# CDP-diacylglycerol--inositol 3-phosphatidyltransferase (PIS1) in Saccharomyces cerevisiae

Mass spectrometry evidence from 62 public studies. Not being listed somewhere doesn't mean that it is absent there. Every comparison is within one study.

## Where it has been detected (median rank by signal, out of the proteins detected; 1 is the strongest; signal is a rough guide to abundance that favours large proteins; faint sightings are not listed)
- cultured cells [rank 1300 of 3400 (56 studies, middle half 1000 to 1700)]

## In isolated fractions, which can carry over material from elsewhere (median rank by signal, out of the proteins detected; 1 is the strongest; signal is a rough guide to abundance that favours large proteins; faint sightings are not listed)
- cultured cells, ER membranes, Rtn1 immunoisolation [rank 210 of 1600 (1 study)]
- cultured cells, vacuolar membrane [rank 530 of 2600 (1 study)]
- cultured cells, 6,000 g pellet [rank 700 of 4000 (1 study)]
- cultured cells, mitochondria [rank 760 of 3500 (2 studies, 720 to 800)]
- cultured cells, insoluble fraction [rank 760 of 3200 (2 studies, 710 to 820)]
- cultured cells, 12,000 g pellet [rank 860 of 3600 (1 study)]
- cultured cells, carbonate-washed membranes [rank 820 of 2900 (1 study)]
- cultured cells, 1,000 g pellet [rank 1000 of 3900 (1 study)]
- cultured cells, 3,000 g pellet [rank 1100 of 3900 (1 study)]

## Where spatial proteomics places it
- endoplasmic reticulum [yeast cells]

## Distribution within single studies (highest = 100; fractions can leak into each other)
- fractions of cultured cells: ER membranes, Rtn1 immunoisolation 100, carbonate-washed membranes 14, crude membranes 6, whole 3
- fractions of cultured cells: 6,000 g pellet 100, 3,000 g pellet 62, 12,000 g pellet 60, 1,000 g pellet 53, down to 78,000 g pellet 7

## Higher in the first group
- nitrogen limitation (C/N 30) vs carbon limitation, in Saccharomyces cerevisiae chemostat cultures at dilution rate 0.2 per hour: 2.1× (n=2)
- nitrogen limitation (C/N 50) vs carbon limitation, in Saccharomyces cerevisiae chemostat cultures at dilution rate 0.2 per hour: 2.9× (n=2)
- nitrogen limitation (C/N 115) vs carbon limitation, in Saccharomyces cerevisiae chemostat cultures at dilution rate 0.2 per hour: 3.3× (n=2)
- tryptophan-lacking vs tryptophan-containing medium, both in hydroxyurea, in ymr1∆ inp53∆ mutant Saccharomyces cerevisiae cells: 3.3× (n=3)
- oleate vs glucose as carbon source, in whole cells of Saccharomyces cerevisiae strain BY4741: 1.9× (n=4)

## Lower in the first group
- Zeocin vs untreated, in wild-type cells, in chromatin fraction of alpha-factor G1-arrested Saccharomyces cerevisiae cells: 1.6× (n=3)
- 37 °C for 60 min vs 25 °C, Hsf1-depleted Msn2/4-deleted cells, in Saccharomyces cerevisiae cells: 1.8× (n=3)
- Hsf1 depletion with Msn2/Msn4 deletion vs wild type, at 37 °C for 60 min, in Saccharomyces cerevisiae cells: 2.2× (n=3)
- desiccated and rehydrated soluble fraction vs total lysate, in clarified lysate of Saccharomyces cerevisiae BY4742 cells from log-phase culture: 5× (n=3)
- ethanol vs glucose as carbon source, wild type, in Saccharomyces cerevisiae cells: 2.1× (n=4)

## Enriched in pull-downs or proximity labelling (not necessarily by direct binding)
- ALFA-tagged Lcb1 pull-down vs untagged control pull-down, in anti-ALFA pull-downs from Saccharomyces cerevisiae cells: 4.8× (n=3)
- Pwp2-GFP pull-down vs GFP alone, both with b2-DHFR clogger induced, in GFP-Trap pull-downs from baker's yeast cells: quantified only in Pwp2 clogger (n=4)

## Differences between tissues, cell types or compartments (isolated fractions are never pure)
- pellet vs supernatant fraction, unstressed, in high-speed sedimentation fractions of cross-linked lysate of Saccharomyces cerevisiae cells expressing Myc-tagged Tpk3: 2.5× higher (n=3)